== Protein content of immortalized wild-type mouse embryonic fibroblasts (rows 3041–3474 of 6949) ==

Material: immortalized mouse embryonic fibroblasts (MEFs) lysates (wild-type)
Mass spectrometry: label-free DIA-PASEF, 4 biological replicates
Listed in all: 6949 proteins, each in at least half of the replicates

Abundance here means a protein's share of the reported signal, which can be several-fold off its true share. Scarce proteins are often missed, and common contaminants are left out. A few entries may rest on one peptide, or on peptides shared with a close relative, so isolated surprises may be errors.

Queuosine 5'-phosphate N-glycosylase/hydrolase (QNG1); 49 ppm
Transcription factor ETV6 (Etv6); 49 ppm
Beta-adrenergic receptor kinase 1 (Grk2); 49 ppm
7-methylguanosine phosphate-specific 5'-nucleotidase (Nt5c3b); 49 ppm
Host cell factor 2 (Hcfc2); 49 ppm
Large ribosomal subunit protein uL14m (Mrpl14); 49 ppm
Ubiquitin conjugation factor E4 B (Ube4b); 49 ppm
Transmembrane protein 11, mitochondrial (Tmem11); 49 ppm
Glycine amidinotransferase, mitochondrial (Gatm); 49 ppm
Mevalonate kinase (Mvk); 49 ppm
Iron-responsive element-binding protein 2 (Ireb2); 49 ppm
Delta(3,5)-Delta(2,4)-dienoyl-CoA isomerase, mitochondrial (Ech1); 49 ppm
Unconventional myosin-XVIIIa (Myo18a); 49 ppm
2-amino-3-ketobutyrate coenzyme A ligase, mitochondrial (Gcat); 49 ppm
TBC1 domain family member 10A (Tbc1d10a); 49 ppm
Large ribosomal subunit protein mL43 (Mrpl43); 48 ppm
Zinc finger protein 593 (Znf593); 48 ppm
Sphingomyelin phosphodiesterase 2 (Smpd2); 48 ppm
Cytosolic Fe-S cluster assembly factor NUBP1 (Nubp1); 48 ppm
Histone chaperone ASF1B (Asf1b); 48 ppm
Large ribosomal subunit protein mL45 (Mrpl45); 48 ppm
Cilia- and flagella-associated protein 36 (Cfap36); 48 ppm
MAP kinase-activated protein kinase 2 (Mapkapk2); 48 ppm
UBX domain-containing protein 7 (Ubxn7); 48 ppm
Syntaxin-4 (Stx4); 48 ppm
Epidermal growth factor receptor substrate 15-like 1 (Eps15l1); 48 ppm
DnaJ homolog subfamily C member 21 (Dnajc21); 48 ppm
RAC-alpha serine/threonine-protein kinase (Akt1); 48 ppm
Glycogen synthase kinase-3 alpha (Gsk3a); 48 ppm
Lipid droplet-regulating VLDL assembly factor AUP1 (Aup1); 48 ppm
Major centromere autoantigen B (Cenpb); 48 ppm
Uridine-cytidine kinase 1 (Uck1); 48 ppm
GA-binding protein subunit beta-1 (Gabpb1); 48 ppm
Pseudouridylate synthase 7 homolog (Pus7); 48 ppm
Pre-rRNA-processing protein TSR2 homolog (Tsr2); 48 ppm
NADH dehydrogenase [ubiquinone] 1 beta subcomplex subunit 9 (Ndufb9); 48 ppm
Receptor-type tyrosine-protein phosphatase kappa (Ptprk); 48 ppm
D-glutamate cyclase, mitochondrial (Dglucy); 48 ppm
Nucleoporin Nup43 (Nup43); 48 ppm
Polyamine-transporting ATPase 13A3 (Atp13a3); 48 ppm
Protein YIPF3 (Yipf3); 48 ppm
Protein FAM50A (Fam50a); 48 ppm
Poly(A)-specific ribonuclease PARN (Parn); 48 ppm
Platelet-derived growth factor receptor beta (Pdgfrb); 48 ppm
NADH dehydrogenase [ubiquinone] 1 alpha subcomplex subunit 5 (Ndufa5); 48 ppm
Large ribosomal subunit protein eL37 (RPL37); 48 ppm
RAB11-binding protein RELCH (Relch); 48 ppm
Heparan-alpha-glucosaminide N-acetyltransferase (Hgsnat); 48 ppm
Sialidase-2 (Neu2); 48 ppm
Delta-aminolevulinic acid dehydratase (Alad); 48 ppm
Serine hydrolase RBBP9 (Rbbp9); 48 ppm
AN1-type zinc finger protein 5 (Zfand5); 48 ppm
Golgi integral membrane protein 4 (Golim4); 48 ppm
Metastasis-associated protein MTA3 (Mta3); 48 ppm
V-type proton ATPase subunit F (ATP6V1F); 48 ppm
Mothers against decapentaplegic homolog 2 (SMAD2); 48 ppm
Flap endonuclease 1 (Fen1); 48 ppm
Tetraspanin-3 (Tspan3); 48 ppm
RNA polymerase II-associated factor 1 homolog (PAF1); 47 ppm
Basement membrane-specific heparan sulfate proteoglycan core protein (Hspg2); 47 ppm
Elongator complex protein 6 (Elp6); 47 ppm
Integrin beta-7 (Itgb7); 47 ppm
Exosome complex component MTR3 (Exosc6); 47 ppm
COMM domain-containing protein 9 (Commd9); 47 ppm
ATP-binding cassette sub-family B member 10, mitochondrial (Abcb10); 47 ppm
Superkiller complex protein 3 (Skic3); 47 ppm
ADP-ribosylation factor-like protein 8B (ARL8B); 47 ppm
Ras-related protein Rab-8B (Rab8b); 47 ppm
Histone-lysine N-methyltransferase SETDB1 (Setdb1); 47 ppm
NADH dehydrogenase [ubiquinone] 1 beta subcomplex subunit 2, mitochondrial (Ndufb2); 47 ppm
RAB7A-interacting MON1-CCZ1 complex subunit 1 (Rimoc1); 47 ppm
N-acylglucosamine 2-epimerase (Renbp); 47 ppm
Charged multivesicular body protein 5 (Chmp5); 47 ppm
Mitochondrial import inner membrane translocase subunit TIM16 (Pam16); 47 ppm
Malonyl-CoA-acyl carrier protein transacylase, mitochondrial (Mcat); 47 ppm
Calcium homeostasis endoplasmic reticulum protein (Cherp); 47 ppm
Conserved oligomeric Golgi complex subunit 3 (Cog3); 47 ppm
Rho-associated protein kinase 1 (Rock1); 47 ppm
Mitochondrial disaggregase (Clpb); 47 ppm
Ubiquinol-cytochrome c reductase complex assembly factor 1 (Uqcc1); 47 ppm
RAF proto-oncogene serine/threonine-protein kinase (Raf1); 47 ppm
Pre-mRNA-splicing factor CWC25 homolog (Cwc25); 47 ppm
Guanine nucleotide-binding protein-like 3 (Gnl3); 47 ppm
Transmembrane protein 176B (Tmem176b); 47 ppm
Discoidin domain-containing receptor 2 (Ddr2); 47 ppm
Synapse-associated protein 1 (Syap1); 47 ppm
Leucine zipper protein 1 (Luzp1); 47 ppm
Triacylglycerol hydrolase DDHD2 (Ddhd2); 47 ppm
Cytochrome c oxidase assembly factor 6 homolog (Coa6); 47 ppm
Multidrug resistance-associated protein 1 (Abcc1); 47 ppm
Complex I intermediate-associated protein 30, mitochondrial (Ndufaf1); 46 ppm
Low-density lipoprotein receptor (Ldlr); 46 ppm
Ubiquitin carboxyl-terminal hydrolase MINDY-1 (Mindy1); 46 ppm
DENN domain-containing protein 10 (Dennd10); 46 ppm
Integral membrane protein 2B (Itm2b); 46 ppm
Threonylcarbamoyl-AMP synthase (Yrdc); 46 ppm
Dysferlin (Dysf); 46 ppm
DCN1-like protein 5 (Dcun1d5); 46 ppm
NEDD8 ultimate buster 1 (Nub1); 46 ppm
Aldehyde dehydrogenase family 3 member A2 (Aldh3a2); 46 ppm
Multiple inositol polyphosphate phosphatase 1 (Minpp1); 46 ppm
Zinc transporter SLC39A7 (Slc39a7); 46 ppm
Nuclear factor NF-kappa-B p105 subunit (Nfkb1); 46 ppm
Target of EGR1 protein 1 (Toe1); 46 ppm
Progranulin (Grn); 46 ppm
Ubiquitin-conjugating enzyme E2 E2 (Ube2e2); 46 ppm
rRNA methyltransferase 3, mitochondrial (Mrm3); 46 ppm
Anamorsin (Ciapin1); 46 ppm
NADH dehydrogenase [ubiquinone] 1 alpha subcomplex subunit 11 (Ndufa11); 46 ppm
Formin-1 (Fmn1); 46 ppm
Acylglycerol kinase, mitochondrial (Agk); 46 ppm
Beta-catenin-like protein 1 (Ctnnbl1); 46 ppm
Phosducin-like protein (Pdcl); 46 ppm
Thyroid receptor-interacting protein 6 (Trip6); 46 ppm
Prolyl-tRNA synthetase associated domain-containing protein 1 (Prorsd1); 46 ppm
Ephrin type-B receptor 4 (Ephb4); 46 ppm
EPM2A-interacting protein 1 (Epm2aip1); 46 ppm
AMP deaminase 3 (Ampd3); 46 ppm
Signal transducer and activator of transcription 5B (Stat5b); 46 ppm
Microtubule-associated serine/threonine-protein kinase 4 (Mast4); 46 ppm
Liprin-alpha-2 (Ppfia2); 46 ppm
Nucleoprotein TPR (Tpr); 46 ppm
Microtubule nucleation factor SSNA1 (SSNA1); 46 ppm
Vacuolar protein sorting-associated protein 11 homolog (Vps11); 46 ppm
Actin-binding LIM protein 1 (Ablim1); 46 ppm
Carboxypeptidase D (Cpd); 46 ppm
Arf-GAP with coiled-coil, ANK repeat and PH domain-containing protein 2 (Acap2); 46 ppm
Multiple coagulation factor deficiency protein 2 homolog (Mcfd2); 46 ppm
Kinetochore protein Spc24 (Spc24); 46 ppm
Citron Rho-interacting kinase (Cit); 46 ppm
Erbin (Erbin); 46 ppm
E3 ubiquitin-protein ligase RNF114 (Rnf114); 46 ppm
Mitogen-activated protein kinase kinase kinase 7 (Map3k7); 46 ppm
Histone PARylation factor 1 (Hpf1); 46 ppm
Thioredoxin-related transmembrane protein 4 (Tmx4); 46 ppm
High mobility group protein HMG-I/HMG-Y (Hmga1); 46 ppm
Putative divalent cation/proton antiporter TMEM165 (Tmem165); 45 ppm
Zinc finger C3HC-type protein 1 (Zc3hc1); 45 ppm
Nucleoporin NDC1 (Ndc1); 45 ppm
Phosphatidylinositol-3,5-bisphosphate 3-phosphatase MTMR2 (Mtmr2); 45 ppm
Disco-interacting protein 2 homolog A (Dip2a); 45 ppm
EGF domain-specific O-linked N-acetylglucosamine transferase (Eogt); 45 ppm
Guanine nucleotide exchange factor MSS4 (Rabif); 45 ppm
Wolframin (Wfs1); 45 ppm
Lanosterol synthase (Lss); 45 ppm
Sulfite oxidase, mitochondrial (Suox); 45 ppm
COMM domain-containing protein 5 (Commd5); 45 ppm
Calcium/calmodulin-dependent protein kinase type 1D (Camk1d); 45 ppm
Epsin-2 (Epn2); 45 ppm
Striated muscle-specific serine/threonine-protein kinase (Speg); 45 ppm
Oxysterol-binding protein-related protein 9 (Osbpl9); 45 ppm
Sodium- and chloride-dependent taurine transporter (Slc6a6); 45 ppm
Very-long-chain (3R)-3-hydroxyacyl-CoA dehydratase 4 (Hacd4); 45 ppm
NF-kappa-B inhibitor alpha (Nfkbia); 45 ppm
Hydroxyacyl-coenzyme A dehydrogenase, mitochondrial (Hadh); 45 ppm
SPRY domain-containing protein 4 (Spryd4); 45 ppm
Nucleoporin NUP35 (Nup35); 45 ppm
Protein arginine N-methyltransferase 7 (Prmt7); 45 ppm
Sarcosine dehydrogenase, mitochondrial (Sardh); 45 ppm
Bifunctional UDP-N-acetylglucosamine 2-epimerase/N-acetylmannosamine kinase (Gne); 45 ppm
Ubiquitin-conjugating enzyme E2 B (Ube2b); 45 ppm
TSC22 domain family protein 3 (Tsc22d3); 45 ppm
Poly [ADP-ribose] polymerase 1 (Parp1); 45 ppm
Tubulin-specific chaperone E (Tbce); 45 ppm
Beta-arrestin-2 (Arrb2); 45 ppm
Small ribosomal subunit protein bS21m (Mrps21); 45 ppm
Fatty acid-binding protein, adipocyte (Fabp4); 45 ppm
Sorting nexin-30 (Snx30); 45 ppm
Nuclear pore glycoprotein p62 (Nup62); 45 ppm
CD109 antigen (Cd109); 45 ppm
RNA-binding protein 10 (Rbm10); 45 ppm
Long-chain fatty acid transport protein 4 (Slc27a4); 45 ppm
Growth factor receptor-bound protein 10 (Grb10); 45 ppm
Heat shock-related 70 kDa protein 2 (Hspa2); 45 ppm
Tyrosine-protein kinase receptor UFO (Axl); 45 ppm
Type 1 phosphatidylinositol 4,5-bisphosphate 4-phosphatase (Pip4p1); 45 ppm
Fatty acid desaturase 3 (Fads3); 45 ppm
Deaminated glutathione amidase (Nit1); 45 ppm
24-hydroxycholesterol 7-alpha-hydroxylase (Cyp39a1); 45 ppm
Sigma non-opioid intracellular receptor 1 (Sigmar1); 45 ppm
Translation initiation factor eIF2B subunit alpha (Eif2b1); 45 ppm
Porimin (Tmem123); 45 ppm
Tether containing UBX domain for GLUT4 (Aspscr1); 45 ppm
Guanylate-binding protein 3 (Gbp3); 45 ppm
Nuclear nucleic acid-binding protein C1D (C1d); 45 ppm
N-myc-interactor (Nmi); 45 ppm
B-cell lymphoma/leukemia 10 (Bcl10); 45 ppm
Methylglutaconyl-CoA hydratase, mitochondrial (Auh); 44 ppm
Guanine nucleotide-binding protein G(t) subunit alpha-2 (Gnat2); 44 ppm
DNA-directed RNA polymerases I and III subunit RPAC2 (Polr1d); 44 ppm
Collagen alpha-2(IV) chain (Col4a2); 44 ppm
E3 ubiquitin-protein ligase UBR1 (Ubr1); 44 ppm
Valine--tRNA ligase, mitochondrial (Vars2); 44 ppm
Syndetin (Vps50); 44 ppm
Myosin light chain kinase, smooth muscle (Mylk); 44 ppm
Cerebellar degeneration-related protein 2-like (Cdr2l); 44 ppm
Phosphatidylinositol 4-phosphate 5-kinase type-1 gamma (Pip5k1c); 44 ppm
SEC14-like protein 1 (Sec14l1); 44 ppm
Testis-expressed protein 30 (Tex30); 44 ppm
Prostaglandin reductase-3 (Ptgr3); 44 ppm
Small ribosomal subunit protein mS34 (Mrps34); 44 ppm
Chromosome-associated kinesin KIF4 (Kif4); 44 ppm
Protein LTV1 homolog (Ltv1); 44 ppm
N-acylneuraminate cytidylyltransferase (Cmas); 44 ppm
Cysteine-rich protein 2 (Crip2); 44 ppm
Adhesion G protein-coupled receptor A2 (Adgra2); 44 ppm
Stimulator of interferon genes protein (Sting1); 44 ppm
Ubiquitin-conjugating enzyme E2 D3 (Ube2d3); 44 ppm
RNA-binding protein 4 (Rbm4); 44 ppm
Kinesin light chain 4 (Klc4); 44 ppm
Probable tRNA(His) guanylyltransferase (Thg1l); 44 ppm
WD repeat domain phosphoinositide-interacting protein 3 (Wdr45b); 44 ppm
WD repeat and FYVE domain-containing protein 1 (Wdfy1); 44 ppm
Tudor domain-containing protein 7 (Tdrd7); 44 ppm
2-iminobutanoate/2-iminopropanoate deaminase (Rida); 44 ppm
Ribosome biogenesis protein NOP53 (Nop53); 44 ppm
La-related protein 4B (Larp4b); 44 ppm
Golgi SNAP receptor complex member 1 (Gosr1); 44 ppm
BLOC-1-related complex subunit 7 (BORCS7); 44 ppm
Golgi-associated plant pathogenesis-related protein 1 (Glipr2); 44 ppm
Armadillo repeat-containing protein 8 (Armc8); 44 ppm
General transcription factor 3C polypeptide 5 (Gtf3c5); 44 ppm
Protein NipSnap homolog 3B (Nipsnap3b); 44 ppm
Chromosome transmission fidelity protein 18 homolog (Chtf18); 44 ppm
Protein diaphanous homolog 2 (Diaph2); 44 ppm
Proteasome activator complex subunit 4 (Psme4); 44 ppm
Protein argonaute-2 (Ago2); 44 ppm
Protein unc-45 homolog A (Unc45a); 44 ppm
26S proteasome non-ATPase regulatory subunit 10 (Psmd10); 44 ppm
Large ribosomal subunit protein uL11m (Mrpl11); 43 ppm
Bifunctional 3'-phosphoadenosine 5'-phosphosulfate synthase 2 (Papss2); 43 ppm
Large ribosomal subunit protein mL53 (Mrpl53); 43 ppm
Protein CEBPZOS (Cebpzos); 43 ppm
WW domain-containing oxidoreductase (Wwox); 43 ppm
Peroxisomal acyl-coenzyme A oxidase 3 (Acox3); 43 ppm
Iron-sulfur clusters transporter ABCB7, mitochondrial (Abcb7); 43 ppm
Caspase-7 (Casp7); 43 ppm
NHS-like protein 1 (Nhsl1); 43 ppm
Notchless protein homolog 1 (Nle1); 43 ppm
FAST kinase domain-containing protein 4 (Tbrg4); 43 ppm
Elongator complex protein 5 (Elp5); 43 ppm
Ubiquinol-cytochrome c reductase complex assembly factor 2 (Uqcc2); 43 ppm
Mitochondrial import receptor subunit TOM5 homolog (Tomm5); 43 ppm
L-fucose kinase (Fcsk); 43 ppm
Centromere/kinetochore protein zw10 homolog (Zw10); 43 ppm
Ergosterol biosynthetic protein 28 homolog (Erg28); 43 ppm
3-oxoacyl-[acyl-carrier-protein] synthase, mitochondrial (Oxsm); 43 ppm
Formin-binding protein 1 (Fnbp1); 43 ppm
High affinity cationic amino acid transporter 1 (Slc7a1); 43 ppm
Protein chibby homolog 2 (Cby2); 43 ppm
PX domain-containing protein kinase-like protein (Pxk); 43 ppm
Nuclear factor 1 X-type (Nfix); 43 ppm
Single-stranded DNA-binding protein 3 (Ssbp3); 43 ppm
FXYD domain-containing ion transport regulator 5 (Fxyd5); 43 ppm
TRAF-type zinc finger domain-containing protein 1 (Trafd1); 43 ppm
Nitric oxide synthase-interacting protein (Nosip); 43 ppm
Intersectin-1 (Itsn1); 43 ppm
Nuclear transcription factor Y subunit gamma (Nfyc); 43 ppm
Mothers against decapentaplegic homolog 4 (Smad4); 43 ppm
Protein PRRC2B (Prrc2b); 43 ppm
Transmembrane protein 9B (Tmem9b); 43 ppm
Parafibromin (Cdc73); 43 ppm
Gamma-glutamylcyclotransferase (Ggct); 43 ppm
DNA-binding protein Rfx5 (Rfx5); 43 ppm
Homer protein homolog 3 (Homer3); 43 ppm
Endonuclease domain-containing 1 protein (Endod1); 43 ppm
Band 4.1-like protein 1 (Epb41l1); 43 ppm
ADP-ribosylhydrolase ARH3 (Adprs); 43 ppm
Arginine/serine-rich coiled-coil protein 2 (Rsrc2); 43 ppm
Harmonin (Ush1c); 43 ppm
Aldehyde dehydrogenase, dimeric NADP-preferring (Aldh3a1); 43 ppm
DnaJ homolog subfamily A member 3, mitochondrial (Dnaja3); 43 ppm
G-patch domain and KOW motifs-containing protein (Gpkow); 43 ppm
Pleiotropic regulator 1 (Plrg1); 43 ppm
3-oxoacyl-[acyl-carrier-protein] reductase (Cbr4); 43 ppm
PRKCA-binding protein (PICK1); 43 ppm
Ubiquitin carboxyl-terminal hydrolase 19 (Usp19); 43 ppm
Brefeldin A-inhibited guanine nucleotide-exchange protein 1 (Arfgef1); 43 ppm
Mechanosensitive cation channel TMEM63A (Tmem63a); 43 ppm
Pre-mRNA-processing factor 39 (Prpf39); 43 ppm
Prostaglandin E synthase 2 (Ptges2); 43 ppm
Trophoblast glycoprotein (Tpbg); 43 ppm
Squalene synthase (Fdft1); 43 ppm
Nuclear RNA export factor 1 (Nxf1); 43 ppm
Dihydroorotate dehydrogenase (quinone), mitochondrial (Dhodh); 43 ppm
Polypeptide N-acetylgalactosaminyltransferase 1 (Galnt1); 43 ppm
NF-kappa-B essential modulator (Ikbkg); 43 ppm
Tubulin beta-1 chain (Tubb1); 43 ppm
RNA-binding protein PNO1 (Pno1); 43 ppm
Serine/threonine-protein kinase PAK 4 (Pak4); 43 ppm
F-box only protein 4 (Fbxo4); 43 ppm
Mitochondrial pyruvate carrier 1 (Mpc1); 43 ppm
Programmed cell death protein 4 (Pdcd4); 43 ppm
Armadillo repeat-containing protein 1 (ARMC1); 43 ppm
FMR1-interacting protein NUFIP2 (Nufip2); 43 ppm
Protein LLP homolog (Llph); 43 ppm
Centrosomal protein of 170 kDa protein B (Cep170b); 43 ppm
Rab3 GTPase-activating protein catalytic subunit (Rab3gap1); 43 ppm
Frataxin, mitochondrial (Fxn); 43 ppm
Ferritin heavy chain (Fth1); 42 ppm
Glycerol-3-phosphate acyltransferase 3 (Gpat3); 42 ppm
V-type proton ATPase subunit D (Atp6v1d); 42 ppm
Collagen alpha-1(XI) chain (Col11a1); 42 ppm
Periplakin (Ppl); 42 ppm
Trafficking protein particle complex subunit 1 (Trappc1); 42 ppm
A-kinase anchor protein 13 (Akap13); 42 ppm
Ubiquitin carboxyl-terminal hydrolase CYLD (Cyld); 42 ppm
Protein phosphatase 1 regulatory subunit 37 (Ppp1r37); 42 ppm
Cell death regulator Aven (Aven); 42 ppm
Probable aminopeptidase NPEPL1 (Npepl1); 42 ppm
SLIT-ROBO Rho GTPase-activating protein 2 (Srgap2); 42 ppm
Polypyrimidine tract-binding protein 2 (Ptbp2); 42 ppm
Leukocyte surface antigen CD47 (Cd47); 42 ppm
RNA-binding protein with serine-rich domain 1 (Rnps1); 42 ppm
Calcineurin B homologous protein 1 (Chp1); 42 ppm
WD repeat domain phosphoinositide-interacting protein 4 (Wdr45); 42 ppm
Lipopolysaccharide-induced tumor necrosis factor-alpha factor homolog (Litaf); 42 ppm
Ribulose-phosphate 3-epimerase (Rpe); 42 ppm
Meteorin-like protein (Metrnl); 42 ppm
E3 ubiquitin-protein ligase UBR5 (Ubr5); 42 ppm
Mitochondrial import inner membrane translocase subunit Tim17-B (Timm17b); 42 ppm
LIM domain only protein 3 (LMO3); 42 ppm
Vesicle-associated membrane protein 5 (Vamp5); 42 ppm
Xyloside xylosyltransferase 1 (Xxylt1); 42 ppm
Small acidic protein (Smap); 42 ppm
Inhibitor of nuclear factor kappa-B kinase subunit alpha (Chuk); 42 ppm
UDP-N-acetylglucosamine transporter (Slc35a3); 42 ppm
Phostensin (Ppp1r18); 42 ppm
Large ribosomal subunit protein uL29m (Mrpl47); 42 ppm
BAG family molecular chaperone regulator 1 (Bag1); 42 ppm
Coiled-coil domain-containing protein 50 (Ccdc50); 42 ppm
Histone deacetylase complex subunit SAP130 (Sap130); 42 ppm
Protein SPMIP1 (Spmip1); 42 ppm
Cysteine sulfinic acid decarboxylase (Csad); 42 ppm
Alanine aminotransferase 2 (Gpt2); 42 ppm
Protein HEXIM1 (Hexim1); 42 ppm
ATP-dependent RNA helicase DDX18 (Ddx18); 42 ppm
Polypeptide N-acetylgalactosaminyltransferase 10 (Galnt10); 42 ppm
Carnosine N-methyltransferase (Carnmt1); 42 ppm
Biotinidase (Btd); 42 ppm
Exportin-T (Xpot); 41 ppm
Brefeldin A-inhibited guanine nucleotide-exchange protein 2 (Arfgef2); 41 ppm
Ephrin type-B receptor 2 (Ephb2); 41 ppm
Zinc finger protein 706 (Znf706); 41 ppm
DNA polymerase nu (Poln); 41 ppm
Tyrosine--tRNA ligase, mitochondrial (Yars2); 41 ppm
Protein timeless homolog (Timeless); 41 ppm
PC4 and SFRS1-interacting protein (Psip1); 41 ppm
Nucleolar protein 58 (Nop58); 41 ppm
TraB domain-containing protein (Trabd); 41 ppm
Gamma-aminobutyric acid receptor-associated protein-like 1 (GABARAPL1); 41 ppm
Osteopetrosis-associated transmembrane protein 1 (Ostm1); 41 ppm
Coiled-coil domain-containing protein 102A (Ccdc102a); 41 ppm
Nurim (Nrm); 41 ppm
Aldo-keto reductase family 1 member B7 (Akr1b7); 41 ppm
Thioredoxin, mitochondrial (Txn2); 41 ppm
Rac GTPase-activating protein 1 (Racgap1); 41 ppm
Cytoplasmic tRNA 2-thiolation protein 2 (Ctu2); 41 ppm
Nucleolar protein 16 (Nop16); 41 ppm
Rho guanine nucleotide exchange factor 10 (Arhgef10); 41 ppm
Long-chain-fatty-acid--CoA ligase 1 (Acsl1); 41 ppm
TBC1 domain family member 8B (Tbc1d8b); 41 ppm
Egl nine homolog 1 (Egln1); 41 ppm
SWI/SNF-related matrix-associated actin-dependent regulator of chromatin subfamily D member 1 (Smarcd1); 41 ppm
Protein zwilch homolog (Zwilch); 41 ppm
Corrinoid adenosyltransferase MMAB (Mmab); 41 ppm
Apoptotic protease-activating factor 1 (Apaf1); 41 ppm
Transcriptional repressor p66 alpha (Gatad2a); 41 ppm
Ubiquitin carboxyl-terminal hydrolase 24 (Usp24); 41 ppm
Huntingtin (Htt); 41 ppm
Transmembrane protein 209 (Tmem209); 41 ppm
Required for excision 1-B domain-containing protein (Rex1bd); 41 ppm
Small ribosomal subunit protein uS10m (Mrps10); 41 ppm
Zinc-regulated GTPase metalloprotein activator 1 (Zng1); 41 ppm
Ras-related protein Rab-4B (Rab4b); 41 ppm
Interleukin-1 receptor-associated kinase 4 (Irak4); 41 ppm
Acyl-CoA:lysophosphatidylglycerol acyltransferase 1 (Lpgat1); 41 ppm
eIF-2-alpha kinase GCN2 (Eif2ak4); 41 ppm
CST complex subunit CTC1 (Ctc1); 41 ppm
Protein PAT1 homolog 1 (Patl1); 41 ppm
WD repeat-containing protein 11 (Wdr11); 41 ppm
NADH dehydrogenase [ubiquinone] 1 beta subcomplex subunit 5, mitochondrial (Ndufb5); 41 ppm
Arginyl-tRNA--protein transferase 1 (Ate1); 41 ppm
Spastin (Spast); 41 ppm
WASH complex subunit 3 (Washc3); 41 ppm
Protein UXT (Uxt); 41 ppm
Interferon regulatory factor 2-binding protein 1 (Irf2bp1); 41 ppm
MORF4 family-associated protein 1 (Mrfap1); 41 ppm
Activating signal cointegrator 1 complex subunit 2 (Ascc2); 41 ppm
Glutamine amidotransferase-like class 1 domain-containing protein 3, mitochondrial (Gatd3); 41 ppm
Rho GTPase-activating protein 18 (Arhgap18); 41 ppm
FERM, ARHGEF and pleckstrin domain-containing protein 2 (Farp2); 41 ppm
Cell division cycle protein 23 homolog (Cdc23); 41 ppm
Histone lysine acetyltransferase CREBBP (Crebbp); 41 ppm
Alpha- and gamma-adaptin-binding protein p34 (Aagab); 41 ppm
Nucleoporin SEH1 (Seh1l); 41 ppm
Leucine-rich repeat serine/threonine-protein kinase 1 (Lrrk1); 41 ppm
Vacuolar protein sorting-associated protein 26C (Vps26c); 41 ppm
RNA helicase aquarius (Aqr); 41 ppm
Phosphatidylinositol 4-phosphate 5-kinase type-1 alpha (Pip5k1a); 41 ppm
Transmembrane protein 245 (Tmem245); 41 ppm
Nectin-2 (Nectin2); 41 ppm
Nucleolar and coiled-body phosphoprotein 1 (Nolc1); 41 ppm
FYVE, RhoGEF and PH domain-containing protein 3 (Fgd3); 41 ppm
Tetraspanin-6 (Tspan6); 41 ppm
17S U2 SnRNP complex component HTATSF1 (Htatsf1); 41 ppm
Alpha-1,6-mannosyl-glycoprotein 2-beta-N-acetylglucosaminyltransferase (Mgat2); 41 ppm
SWI/SNF-related matrix-associated actin-dependent regulator of chromatin subfamily E member 1 (Smarce1); 40 ppm
Tetratricopeptide repeat protein 21B (Ttc21b); 40 ppm
Vesicle transport protein GOT1B (GOLT1B); 40 ppm
Leydig cell tumor 10 kDa protein homolog (D8Ertd738e); 40 ppm
Exocyst complex component 3 (Exoc3); 40 ppm
7SK snRNA methylphosphate capping enzyme (Mepce); 40 ppm
Protein regulator of cytokinesis 1 (Prc1); 40 ppm
Leucine-rich repeat serine/threonine-protein kinase 2 (Lrrk2); 40 ppm
Actin filament-associated protein 1 (Afap1); 40 ppm
DNA polymerase delta subunit 3 (Pold3); 40 ppm
DnaJ homolog subfamily B member 12 (Dnajb12); 40 ppm
Ribosomal protein S6 kinase beta-1 (RPS6KB1); 40 ppm
E3 ubiquitin-protein ligase synoviolin (Syvn1); 40 ppm
Dolichyl pyrophosphate Glc1Man9GlcNAc2 alpha-1,3-glucosyltransferase (Alg8); 40 ppm
Mitotic-spindle organizing protein 1 (Mzt1); 40 ppm
FHF complex subunit HOOK-interacting protein 1B (Fhip1b); 40 ppm
Protein VAC14 homolog (Vac14); 40 ppm
Tetratricopeptide repeat protein 9C (Ttc9c); 40 ppm
DnaJ homolog subfamily B member 6 (Dnajb6); 40 ppm
Peroxisomal ATPase PEX1 (Pex1); 40 ppm
Zinc finger protein ubi-d4 (Dpf2); 40 ppm
Eukaryotic translation initiation factor 4 gamma 3 (Eif4g3); 40 ppm
Trafficking protein particle complex subunit 11 (Trappc11); 40 ppm
Serine/threonine-protein phosphatase with EF-hands 2 (Ppef2); 40 ppm
Large ribosomal subunit protein uL16m (Mrpl16); 40 ppm
5'-AMP-activated protein kinase subunit beta-2 (Prkab2); 40 ppm
Coiled-coil domain-containing protein 25 (Ccdc25); 40 ppm